Proteins of the VLDL fraction of postprandial mouse serum [1-318 of 955]

This is the very-low-density lipoprotein (VLDL) fraction of serum from male C57BL/6 mice. The mice were kept on a high-fat diet, fasted, re-fed and gavaged with cream shortly before blood was taken. VLDL is the triacylglycerol-rich particle the liver secretes. Here it was separated from the more buoyant chylomicrons by a further ultracentrifugation step, within a study of how FAHFA lipids travel in blood.

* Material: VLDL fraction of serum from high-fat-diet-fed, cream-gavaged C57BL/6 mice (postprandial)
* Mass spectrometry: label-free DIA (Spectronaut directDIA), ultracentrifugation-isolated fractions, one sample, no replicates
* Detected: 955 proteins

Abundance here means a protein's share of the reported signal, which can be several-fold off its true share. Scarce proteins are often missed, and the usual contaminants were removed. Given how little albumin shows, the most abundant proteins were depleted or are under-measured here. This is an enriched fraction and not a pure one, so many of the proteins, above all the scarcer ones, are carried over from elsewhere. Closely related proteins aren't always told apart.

| Rank | Gene name | Name | Amount (ppm) |
| --- | --- | --- | --- |
| 1 | Apoe | Apolipoprotein E | 230000 |
| 2 | Apoc4 | Apolipoprotein C-IV | 150000 |
| 3 | Apob | Apolipoprotein B-100 | 83000 |
| 4 | Apoc1 | Apolipoprotein C-I | 67000 |
| 5 | Apoa1 | Apolipoprotein A-I | 50000 |
| 6 | Ppbp | Chemokine subfamily B Cys-X-Cys | 46000 |
| 7 | H2-Q10 | H-2 class I histocompatibility antigen, Q10 alpha chain | 34000 |
| 8 | Mup10 | Major urinary protein 10 | 23000 |
| 9 | Ighm | Immunoglobulin heavy constant mu | 21000 |
| 10 | Apoc3 | Apolipoprotein C-III | 18000 |
| 11 | C3 | Complement C3 | 17000 |
| 12 | Apoa4 | Apolipoprotein A-IV | 16000 |
| 13 | Fga | Fibrinogen alpha chain | 15000 |
| 14 | Apoc2 | Apolipoprotein C-II | 14000 |
| 15 | Alb | Albumin | 13000 |
| 16 | Pf4 | Platelet factor 4 | 13000 |
| 17 | H2-Q8 | H-2 class I histocompatibility antigen, Q8 alpha chain | 12000 |
| 18 | Serpina1a | Alpha-1-antitrypsin 1-1 | 11000 |
| 19 | Thbs1 | Thrombospondin-1 | 7100 |
| 20 | Cfh | Complement factor H | 6800 |
| 21 | C4b | Complement C4-B | 6400 |
| 22 | Igkv4-58 | Immunoglobulin kappa variable 4-58 | 5900 |
| 23 | Apom | Apolipoprotein M | 5500 |
| 24 | Ttr | Transthyretin | 5400 |
| 25 | B2m | Beta-2-microglobulin | 5200 |
| 26 | Itih4 | Inter alpha-trypsin inhibitor, heavy chain 4 | 4800 |
| 27 | Mup3 | Major urinary protein 3 | 4700 |
| 28 | F2 | Prothrombin | 4100 |
| 29 | Apoh | Beta-2-glycoprotein 1 | 3900 |
| 30 | Apoa2 | Apolipoprotein A-II | 3600 |
| 31 | Mup8 | Major urinary protein 8 | 3500 |
| 32 | Pltp | Phospholipid transfer protein | 3200 |
| 33 | Serpina1b | Alpha-1-antitrypsin 1-2 | 2800 |
| 34 | Hbb-bs | Beta-globin | 2700 |
| 35 | Fabp4 | Fatty acid-binding protein, adipocyte | 2500 |
| 36 | Lyz2 | Lysozyme C-2 | 2500 |
| 37 | Mup7 | Major urinary protein 7 | 2500 |
| 38 | Fabp1 | Fatty acid-binding protein, liver | 2400 |
| 39 | Cst3 | Cystatin-C | 2200 |
| 40 | Serpina10 | Protein Z-dependent protease inhibitor | 2100 |
| 41 | Apod | Apolipoprotein D | 2100 |
| 42 | Serpina1d | Alpha-1-antitrypsin 1-4 | 1900 |
| 43 | Orm1 | Alpha-1-acid glycoprotein 1 | 1900 |
| 44 | Ubb/Ubc/Rps27a/… | Polyubiquitin-B | 1800 |
| 45 | Pzp | Pregnancy zone protein | 1800 |
| 46 | Mup20 | Major urinary protein 20 | 1800 |
| 47 | H2-L | H-2 class I histocompatibility antigen, L-D alpha chain | 1800 |
| 48 | Cfhr2 | Complement factor H-related 2 | 1600 |
| 49 | Cald1 | Caldesmon 1 | 1500 |
| 50 | Cd5l | CD5 antigen-like | 1400 |
| 51 | Cfp | Properdin | 1400 |
| 52 | Snca | Alpha-synuclein | 1200 |
| 53 | Igkv6-20 | Immunoglobulin kappa variable 6-20 | 1100 |
| 54 | Serpina3k | Serine protease inhibitor A3K | 1100 |
| 55 | Cst6 | Cystatin E/M | 1000 |
| 56 | Blvrb | Flavin reductase (NADPH) | 1000 |
| 57 | Ighg3 | Ig gamma-3 chain C region | 860 |
| 58 | Ppia | Peptidyl-prolyl cis-trans isomerase A | 850 |
| 59 | Igkv14-126 | Immunoglobulin kappa variable 14-126 | 800 |
| 60 | Igkv1-122 | Immunoglobulin kappa chain variable 1-122 | 800 |
| 61 | Ambp | Protein AMBP | 800 |
| 62 | Ighv11-1 | Immunoglobulin heavy variable 11-1 | 750 |
| 63 | Pcyox1 | Prenylcysteine oxidase 1 | 740 |
| 64 | Kng1 | Kininogen-1 | 740 |
| 65 | Saa4 | Serum amyloid A-4 protein | 730 |
| 66 | Clu | Clusterin | 710 |
| 67 | Mup21 | Major urinary protein 21 | 680 |
| 68 | Fetub | Fetuin-B | 660 |
| 69 | Selenop | Selenoprotein P | 630 |
| 70 | Ctla2a | Protein CTLA-2-alpha | 630 |
| 71 | Cfb | Complement factor B | 630 |
| 72 | Isg15 | Ubiquitin-like protein ISG15 | 620 |
| 73 | Mug1 | Murinoglobulin-1 | 620 |
| 74 | Hpx | Hemopexin | 620 |
| 75 | Slpi | Antileukoproteinase | 590 |
| 76 | Gpx3 | Glutathione peroxidase 3 | 590 |
| 77 | Igkv6-23 | Immunoglobulin kappa variable 6-23 | 570 |
| 78 | Adamdec1 | ADAM DEC1 | 570 |
| 79 | Txn | Thioredoxin | 490 |
| 80 | Ca1 | Carbonic anhydrase 1 | 480 |
| 81 | Abracl | Costars family protein ABRACL | 470 |
| 82 | Crip1 | Cysteine-rich protein 1 | 470 |
| 83 | Ighv1-12 | Immunoglobulin heavy variable V1-12 | 460 |
| 84 | Rbp2 | Retinol-binding protein 2 | 460 |
| 85 | Dbi | Acyl-CoA-binding protein | 460 |
| 86 | Fabp3 | Fatty acid-binding protein, heart | 450 |
| 87 | Pfn1 | Profilin-1 | 440 |
| 88 | Guca2b | Guanylate cyclase activator 2B | 440 |
| 89 | Proz | Vitamin K-dependent protein Z | 440 |
| 90 | Apof | Apolipoprotein F | 430 |
| 91 | Tf | Serotransferrin | 430 |
| 92 | Ahsg | Alpha-2-HS-glycoprotein | 430 |
| 93 | Apoa5 | Apolipoprotein A-V | 430 |
| 94 | Serpinc1 | Antithrombin-III | 390 |
| 95 | Cfhr4 | Complement factor H-related 4 | 380 |
| 96 | Apon | Apolipoprotein N | 380 |
| 97 | Cfl2 | Cofilin-2 | 380 |
| 98 | Cfl1 | Cofilin-1 | 360 |
| 99 | Col1a1 | Collagen alpha-1(I) chain | 360 |
| 100 | Cotl1 | Coactosin-like protein | 350 |
| 101 | Lgals1 | Galectin-1 | 350 |
| 102 | Pm20d1 | N-fatty-acyl-amino acid synthase/hydrolase PM20D1 | 350 |
| 103 | Hba | Hemoglobin subunit alpha | 330 |
| 104 | Cxcl5 | C-X-C motif chemokine 5 | 330 |
| 105 | Igkv5-48 | Immunoglobulin kappa variable 5-48 | 320 |
| 106 | Jchain | Immunoglobulin J chain | 310 |
| 107 | Pvalb | Parvalbumin alpha | 310 |
| 108 | Spink1 | Serine protease inhibitor Kazal-type 1 | 280 |
| 109 | Cstb | Cystatin-B | 280 |
| 110 | Scgb1a1 | Uteroglobin | 280 |
| 111 | Arhgdia | Rho GDP-dissociation inhibitor 1 | 270 |
| 112 | Eif5a | Eukaryotic translation initiation factor 5A-1 | 270 |
| 113 | Carhsp1 | Calcium-regulated heat stable protein 1 | 270 |
| 114 | Ogn | Mimecan | 270 |
| 115 | Ighv14-2 | Immunoglobulin heavy variable 14-2 | 270 |
| 116 | Gc | Vitamin D-binding protein | 250 |
| 117 | Ca3 | Carbonic anhydrase 3 | 250 |
| 118 | F10 | Coagulation factor X | 250 |
| 119 | Prap1 | Proline-rich acidic protein 1 | 230 |
| 120 | Rbp4 | Retinol-binding protein 4 | 230 |
| 121 | Ighg2b | Immunoglobulin heavy constant gamma 2B | 230 |
| 122 | Gsn | Gelsolin | 220 |
| 123 | F7 | Coagulation factor VII | 220 |
| 124 | Ighv1-62-1 | Immunoglobulin heavy variable 1-62-1 | 220 |
| 125 | Ighv1-82 | Immunoglobulin heavy variable 1-82 | 220 |
| 126 | Igkv8-28 | Immunoglobulin kappa variable 8-28 | 220 |
| 127 | Tpm2 | Tropomyosin beta chain | 210 |
| 128 | Lrg1 | Leucine-rich HEV glycoprotein | 210 |
| 129 | Sncg | Gamma-synuclein | 210 |
| 130 | C4bpa | C4b-binding protein | 210 |
| 131 | Cgref1 | Cell growth regulator with EF hand domain protein 1 | 200 |
| 132 | P01671 | Ig kappa chain V-III region PC 7175 | 200 |
| 133 | P10404 | MLV-related proviral Env polyprotein | 200 |
| 134 | Sh3bgrl3 | SH3 domain-binding glutamic acid-rich-like protein 3 | 200 |
| 135 | Ighv13-2 | Immunoglobulin heavy variable 13-2 | 190 |
| 136 | Ces1c | Carboxylesterase 1C | 190 |
| 137 | Reg1 | Lithostathine-1 | 190 |
| 138 | Igfbp4 | Insulin-like growth factor-binding protein 4 | 190 |
| 139 | Cdh1 | Cadherin-1 | 190 |
| 140 | Lum | Lumican | 190 |
| 141 | Sh3bgrl | Adapter Sh3bgrl | 190 |
| 142 | Rnase4 | Ribonuclease 4 | 190 |
| 143 | Ran | GTP-binding nuclear protein Ran | 190 |
| 144 | Cavin1 | Caveolae-associated protein 1 | 180 |
| 145 | Ube2v2 | Ubiquitin-conjugating enzyme E2 variant 2 | 180 |
| 146 | Spp1 | Osteopontin | 180 |
| 147 | Arhgdib | Rho GDP-dissociation inhibitor 2 | 180 |
| 148 | Serpinf2 | Alpha-2-antiplasmin | 170 |
| 149 | Ube2n | Ubiquitin-conjugating enzyme E2 N | 170 |
| 150 | Igkv6-15 | Immunoglobulin kappa variable 6-15 | 160 |
| 151 | Lcat | Phosphatidylcholine-sterol acyltransferase | 160 |
| 152 | Serpina1e | Alpha-1-antitrypsin 1-5 | 160 |
| 153 | Cfd | Complement factor D | 160 |
| 154 | Pdgfb | Platelet-derived growth factor subunit B | 160 |
| 155 | AI182371 | Expressed sequence AI182371 | 150 |
| 156 | Fabp5 | Fatty acid-binding protein 5 | 150 |
| 157 | Mbl2 | Mannose-binding protein C | 150 |
| 158 | Kng2 | HMW kininogen-II | 150 |
| 159 | Ighv14-4 | Immunoglobulin heavy variable 14-4 | 150 |
| 160 | Pebp1 | Phosphatidylethanolamine-binding protein 1 | 150 |
| 161 | Pon1 | Serum paraoxonase/arylesterase 1 | 150 |
| 162 | Park7 | Parkinson disease protein 7 homolog | 140 |
| 163 | Fabp2 | Fatty acid-binding protein, intestinal | 140 |
| 164 | C4a | Complement C4-A | 140 |
| 165 | Chga | Chromogranin-A | 140 |
| 166 | Dsp | Desmoplakin | 130 |
| 167 | Prdx2 | Peroxiredoxin-2 | 120 |
| 168 | Bpifa2 | BPI fold-containing family A member 2 | 120 |
| 169 | Igkv5-39 | Immunoglobulin kappa variable 5-39 | 120 |
| 170 | Ighv12-3 | Immunoglobulin heavy variable V12-3 | 120 |
| 171 | Saa1 | Serum amyloid A-1 protein | 120 |
| 172 | Serpina3m | Serine protease inhibitor A3M | 110 |
| 173 | Acp1 | Low molecular weight phosphotyrosine protein phosphatase | 110 |
| 174 | Acta1 | Actin, alpha skeletal muscle | 110 |
| 175 | Orm2 | Alpha-1-acid glycoprotein 2 | 110 |
| 176 | Tagln | Transgelin | 110 |
| 177 | Tpt1 | Translationally-controlled tumor protein | 110 |
| 178 | Dstn | Destrin | 110 |
| 179 | Ywhag | 14-3-3 protein gamma | 110 |
| 180 | C1qb | Complement C1q subcomponent subunit B | 110 |
| 181 | Plg | Plasminogen | 110 |
| 182 | Rarres2 | Retinoic acid receptor responder protein 2 | 110 |
| 183 | Col1a2 | Collagen alpha-2(I) chain | 110 |
| 184 | C1s1 | Complement C1s-1 subcomponent | 110 |
| 185 | Serpina3n | Serine protease inhibitor A3N | 110 |
| 186 | Pcp4 | Calmodulin regulator protein PCP4 | 110 |
| 187 | Ighg2c | Immunoglobulin heavy constant gamma 2C | 100 |
| 188 | Obp1a | Odorant-binding protein 1a | 100 |
| 189 | Insl3 | Insulin-like 3 | 99 |
| 190 | Hbb-b2 | Hemoglobin subunit beta-2 | 99 |
| 191 | F5 | Coagulation factor V | 98 |
| 192 | Ranbp1 | Ran-specific GTPase-activating protein | 97 |
| 193 | Hrg | Histidine-rich glycoprotein | 97 |
| 194 | Lect2 | Leukocyte cell-derived chemotaxin-2 | 97 |
| 195 | Tfpi | Tissue factor pathway inhibitor | 96 |
| 196 | Gapdh | Glyceraldehyde-3-phosphate dehydrogenase | 95 |
| 197 | Atox1 | Copper transport protein ATOX1 | 94 |
| 198 | Hint1 | Adenosine 5'-monophosphoramidase HINT1 | 94 |
| 199 | Nedd8 | Ubiquitin-like protein NEDD8 | 91 |
| 200 | Ldlr | Low-density lipoprotein receptor | 90 |
| 201 | Tfrc | Transferrin receptor protein 1 | 90 |
| 202 | Jup | Junction plakoglobin | 88 |
| 203 | Coch | Cochlin | 88 |
| 204 | Fkbp1a | Peptidyl-prolyl cis-trans isomerase FKBP1A | 87 |
| 205 | Csrp1 | Cysteine and glycine-rich protein 1 | 86 |
| 206 | P03977 | Ig kappa chain V-III region 50S10.1 | 86 |
| 207 | Gm2a | Ganglioside GM2 activator | 85 |
| 208 | Igfbp3 | Insulin-like growth factor-binding protein 3 | 84 |
| 209 | Nbl1 | Neuroblastoma suppressor of tumorigenicity 1 | 84 |
| 210 | Il1rap | Interleukin-1 receptor accessory protein | 84 |
| 211 | Reg3g | Regenerating islet-derived protein 3-gamma | 84 |
| 212 | Ighv4-1 | Immunoglobulin heavy variable 4-1 | 83 |
| 213 | Plin3 | Perilipin-3 | 82 |
| 214 | Timp3 | Metalloproteinase inhibitor 3 | 82 |
| 215 | Arf3/Arf1/Arf2 | ADP-ribosylation factor 3 | 80 |
| 216 | Tagln2 | Transgelin-2 | 78 |
| 217 | Mb | Myoglobin | 78 |
| 218 | Mylk | Myosin light chain kinase, smooth muscle | 77 |
| 219 | Abhd14b | Putative protein-lysine deacylase ABHD14B | 77 |
| 220 | Postn | Periostin | 76 |
| 221 | Cytl1 | Cytokine-like 1 | 75 |
| 222 | Pycard | Apoptosis-associated speck-like protein containing a CARD | 72 |
| 223 | Serpina6 | Corticosteroid-binding globulin | 71 |
| 224 | Igkv14-111 | Ig kappa chain V-V region L6 | 71 |
| 225 | Anxa2 | Annexin A2 | 69 |
| 226 | Vim | Vimentin | 69 |
| 227 | Spp2 | Secreted phosphoprotein 24 | 68 |
| 228 | Sod1 | Superoxide dismutase [Cu-Zn] | 68 |
| 229 | Pigr | Polymeric immunoglobulin receptor | 67 |
| 230 | Stmn1 | Stathmin | 67 |
| 231 | C1ra | Complement C1r-A subcomponent | 66 |
| 232 | Ptgds | Prostaglandin-H2 D-isomerase | 66 |
| 233 | Thbs4 | Thrombospondin-4 | 66 |
| 234 | Ighg1 | Ig gamma-1 chain C region, membrane-bound form | 65 |
| 235 | Marcks | Myristoylated alanine-rich C-kinase substrate | 64 |
| 236 | Ube2l6 | Ubiquitin/ISG15-conjugating enzyme E2 L6 | 62 |
| 237 | Vtn | Vitronectin | 61 |
| 238 | Rbp1 | Retinol-binding protein 1 | 61 |
| 239 | Igkc | Immunoglobulin kappa constant | 61 |
| 240 | Ighv1-69 | Immunoglobulin heavy variable 1-69 | 60 |
| 241 | Sparcl1 | SPARC-like protein 1 | 60 |
| 242 | Saa2 | Serum amyloid A-2 protein | 60 |
| 243 | Eef1a1 | Elongation factor 1-alpha 1 | 59 |
| 244 | C8g | Complement component C8 gamma chain | 59 |
| 245 | Plin1 | Perilipin-1 | 59 |
| 246 | Cp | Ceruloplasmin | 58 |
| 247 | Napsa | Napsin-A | 58 |
| 248 | Lipc | Hepatic triacylglycerol lipase | 58 |
| 249 | Vnn1 | Pantetheinase | 57 |
| 250 | Agt | Angiotensinogen | 56 |
| 251 | Tpm3 | Tropomyosin alpha-3 chain | 56 |
| 252 | Zg16 | Zymogen granule membrane protein 16 | 55 |
| 253 | Serping1 | Plasma protease C1 inhibitor | 55 |
| 254 | Myh1 | Myosin-1 | 54 |
| 255 | Gstp1 | Glutathione S-transferase P 1 | 53 |
| 256 | Epb41 | Protein 4.1 | 53 |
| 257 | P01647 | Ig kappa chain V-V region HP 124E1 | 52 |
| 258 | Calm1/Calm2/Calm3 | Calmodulin-1 | 52 |
| 259 | Prdx5 | Peroxiredoxin-5, mitochondrial | 52 |
| 260 | Pi16 | Peptidase inhibitor 16 | 52 |
| 261 | Avp | Vasopressin-neurophysin 2-copeptin | 51 |
| 262 | Col6a3 | von Willebrand factor A domain-containing protein 1 | 50 |
| 263 | Cfi | Complement factor I | 50 |
| 264 | Pla2g12b | Group XIIB secretory phospholipase A2-like protein | 50 |
| 265 | Il18bp | Interleukin-18-binding protein | 50 |
| 266 | Creb3l3 | Cyclic AMP-responsive element-binding protein 3-like protein 3 | 49 |
| 267 | Actb/Actg1 | Actin, cytoplasmic 1 | 49 |
| 268 | Ahnak | AHNAK nucleoprotein | 49 |
| 269 | Msn | Moesin | 49 |
| 270 | Col18a1 | Collagen alpha-1(XVIII) chain | 49 |
| 271 | Cyb5a | Cytochrome b5 | 49 |
| 272 | Igfbp6 | Insulin-like growth factor-binding protein 6 | 48 |
| 273 | Azgp1 | Zinc-alpha-2-glycoprotein | 48 |
| 274 | Tnnt3 | Troponin T, fast skeletal muscle | 48 |
| 275 | Ighv1-62-2 | Immunoglobulin heavy variable 1-62-2 | 48 |
| 276 | Gkn1 | Gastrokine-1 | 48 |
| 277 | Hp | Haptoglobin | 47 |
| 278 | Ppib | Peptidyl-prolyl cis-trans isomerase B | 47 |
| 279 | Ppic | Peptidyl-prolyl cis-trans isomerase C | 47 |
| 280 | Igfbp5 | Insulin-like growth factor-binding protein 5 | 47 |
| 281 | Pdap1 | 28 kDa heat- and acid-stable phosphoprotein | 46 |
| 282 | P06330 | Ig heavy chain V region AC38 205.12 | 46 |
| 283 | Cpn2 | Carboxypeptidase N subunit 2 | 46 |
| 284 | Dkk3 | Dickkopf-related protein 3 | 46 |
| 285 | Dpt | Dermatopontin | 45 |
| 286 | Plin4 | Perilipin-4 | 45 |
| 287 | P18528 | Ig heavy chain V region 6.96 | 45 |
| 288 | Gpx1 | Glutathione peroxidase 1 | 45 |
| 289 | Rab11b | Ras-related protein Rab-11B | 44 |
| 290 | Acyp1 | Acylphosphatase-1 | 44 |
| 291 | Ptma | Prothymosin alpha | 43 |
| 292 | Iglc1 | Ig lambda-1 chain C region | 43 |
| 293 | Clic1 | Chloride intracellular channel protein 1 | 43 |
| 294 | Npc2 | NPC intracellular cholesterol transporter 2 | 42 |
| 295 | Hspg2 | Basement membrane-specific heparan sulfate proteoglycan core protein | 42 |
| 296 | Tbca | Tubulin-specific chaperone A | 42 |
| 297 | Plec | Plectin | 42 |
| 298 | Chgb | Secretogranin-1 | 42 |
| 299 | C1qc | Complement C1q subcomponent subunit C | 42 |
| 300 | Rab1b | Ras-related protein Rab-1B | 40 |
| 301 | Tpm4 | Tropomyosin alpha-4 chain | 40 |
| 302 | Ecm1 | Extracellular matrix protein 1 | 40 |
| 303 | Arf5 | ADP-ribosylation factor 5 | 39 |
| 304 | Fam3c | Protein FAM3C | 39 |
| 305 | Heg1 | Protein HEG homolog 1 | 39 |
| 306 | Rap1b | Ras-related protein Rap-1b | 39 |
| 307 | Ube2d2 | Ubiquitin-conjugating enzyme E2 D2 | 38 |
| 308 | Igha | Immunoglobulin heavy constant alpha | 38 |
| 309 | Fn1 | Fibronectin | 37 |
| 310 | Bola2 | BolA-like protein 2 | 37 |
| 311 | Prdx1 | Peroxiredoxin-1 | 37 |
| 312 | Arg1 | Arginase-1 | 37 |
| 313 | Tcn2 | Transcobalamin-2 | 37 |
| 314 | Itih2 | Inter-alpha-trypsin inhibitor heavy chain H2 | 37 |
| 315 | Gpld1 | Phosphatidylinositol-glycan-specific phospholipase D | 36 |
| 316 | Rps21 | Small ribosomal subunit protein eS21 | 36 |
| 317 | Reg3b | Regenerating islet-derived protein 3-beta | 36 |
| 318 | Lbp | Lipopolysaccharide-binding protein | 35 |

Apolipoproteins E, C-IV, B and C-I are the most abundant proteins, as expected for triglyceride-rich lipoproteins. Platelet factor 4 and Ppbp come from platelets, which release their granule contents when blood clots to make serum. Major urinary proteins are secreted by the liver of male mice and circulate in their plasma.